# Chlorocebus sabaeus SEC24B – SEC24 homolog B, COPII coat complex component

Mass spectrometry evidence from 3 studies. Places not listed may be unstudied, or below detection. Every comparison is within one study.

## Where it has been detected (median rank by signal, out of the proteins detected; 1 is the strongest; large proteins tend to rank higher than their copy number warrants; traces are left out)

• COS-7 cells; rank 2100 of 7900 (1 study)
• Vero E6 cells (Chlorocebus sabaeus with Severe acute respiratory syndrome coronavirus 2); rank 2900 of 5300 (2 studies, 2000 to 3900)
• Vero E6 cells; rank 4100 of 6100 (1 study)